Title: Escherichia coli yajG (Uncharacterized lipoprotein YajG)

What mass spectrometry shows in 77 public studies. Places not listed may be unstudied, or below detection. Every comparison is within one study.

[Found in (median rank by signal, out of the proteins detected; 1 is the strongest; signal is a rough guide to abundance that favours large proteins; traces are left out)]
- cultured cells (Escherichia coli with Escherichia phage hildybeyeler)	no. 410 of 2400 (1 study)
- cultured cells	no. 460 of 1700 (63 studies, middle half 290 to 660)
- cultured cells (Escherichia coli with Piromyces finnis)	no. 480 of 1600 (1 study)
- adhered cells	no. 390 of 1000 (1 study)
- biofilm	no. 560 of 2100 (2 studies, 520 to 590)
- cultured cells (Escherichia coli with Escherichia virus T7)	no. 710 of 2700 (1 study)
- cultured cells (Escherichia coli with Eggerthella lenta)	no. 810 of 1300 (1 study)
- SNU-C5 cells (Homo sapiens with Escherichia coli)	no. 6200 of 9100 (1 study)

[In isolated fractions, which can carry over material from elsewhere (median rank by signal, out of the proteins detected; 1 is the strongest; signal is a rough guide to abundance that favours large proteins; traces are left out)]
- cultured cells, insoluble fraction	no. 54 of 2000 (2 studies, 37 to 70)
- cultured cells, membrane vesicles, gradient fraction 10	no. 42 of 1100 (1 study)
- cultured cells, membrane vesicles	no. 50 of 1500 (1 study)
- cultured cells, extracellular vesicles	no. 35 of 660 (2 studies, 25 to 45)
- cultured cells, membrane vesicles, gradient fraction 8	no. 75 of 2000 (1 study)
- cultured cells, Tris/Triton X-100-soluble fraction	no. 50 of 820 (1 study)
- cultured cells, outer membrane vesicles	no. 28 of 210 (1 study)
- cultured cells, membrane vesicles, gradient fraction 11	no. 100 of 1900 (1 study)
- cultured cells, 40S particles	no. 100 of 1000 (1 study)
- cultured cells, membrane vesicles, gradient fraction 7	no. 140 of 2000 (1 study)
- cultured cells, 50S ribosomal particles	no. 120 of 860 (1 study)
- cultured cells, membrane vesicles, gradient fraction 6	no. 200 of 2000 (1 study)
- cultured cells, membranes	no. 200 of 1600 (2 studies, 180 to 220)
- cultured cells, 20S particles	no. 190 of 1100 (1 study)
- cultured cells, 30S ribosomal particles	no. 190 of 1000 (1 study)
- cultured cells, membrane vesicles, gradient fraction 5	no. 300 of 2000 (1 study)
- cultured cells, membrane vesicles, gradient fraction 4	no. 450 of 2000 (1 study)
- cultured cells, protein aggregates	no. 660 of 2400 (1 study)

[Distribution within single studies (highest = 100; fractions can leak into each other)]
- fractions of cultured cells: membrane vesicles 100, membrane vesicles, gradient fraction 10 97, membrane vesicles, gradient fraction 8 85, membrane vesicles, gradient fraction 11 69, down to membrane vesicles, gradient fraction 2 11
- fractions of cultured cells: Tris/Triton X-100-soluble fraction 100, Tris/SDS-soluble fraction 18

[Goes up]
- 90 min outgrowth vs stationary phase (0 min) — Escherichia coli K-12 cells growing in LB — 1.6x (n=2)
- hfq deletion vs wild type — Escherichia coli K-12 MG1655 cells grown in Gutnick minimal medium and nitrogen-starved for 24 h — 1.6x (n=3)
- evolved K4Me2 vs K4e parental strain — engineered formatotrophic Escherichia coli K4 strains — 1.5x (n=3)
- EPEC-1 infection (2 h) vs uninfected — human SNU-C5 colorectal cancer cells — 25x (n=2)
- EPEC-2 infection (2 h) vs uninfected — human SNU-C5 colorectal cancer cells — 20x (n=2)
- EPEC-1 TirAA infection (2 h) vs uninfected — human SNU-C5 colorectal cancer cells — 30x (n=2)

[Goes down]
- 5x rnpA49 amplification vs rnpA49 parent, both at 40 C — Escherichia coli K-12 MG1655 cultures — 1.3x (n=2)
- evolved K4Me1 vs K4e parental strain, during mevalonate production — engineered formatotrophic Escherichia coli K4 strains carrying the mevalonate pathway plasmid — 1.8x (n=4)
- Resc4 expression vs natural metC expression — soluble fraction of E. coli delta metC cells grown in minimal medium to stationary phase — 2.5x (n=3)

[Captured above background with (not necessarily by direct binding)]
- PpiD-SPA pull-down vs control pull-down — anti-FLAG pull-downs of peptidisc-reconstituted membrane proteome from Escherichia coli K-12 cells — 2x (n=6)
- DXPS-ABP 1 adduct pull-down vs biotin control — pull-downs from Escherichia coli MG1655 lysate with immobilized DXPS-ABP 1 adducts — 2.4x (n=3, technical repeats)

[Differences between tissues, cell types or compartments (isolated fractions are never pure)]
- Tris/Triton X-100-soluble fraction vs Tris-soluble fraction — Escherichia coli K-12 MG1655 cells grown in LB to early stationary phase — quantified only in Triton-soluble (n=3)
- Tris/SDS-soluble fraction vs Tris-soluble fraction — Escherichia coli K-12 MG1655 cells grown in LB to early stationary phase — quantified only in SDS-soluble (n=3)
- outer membrane vesicles vs parent whole bacteria — Escherichia coli cultured cells — 98x higher (n=3)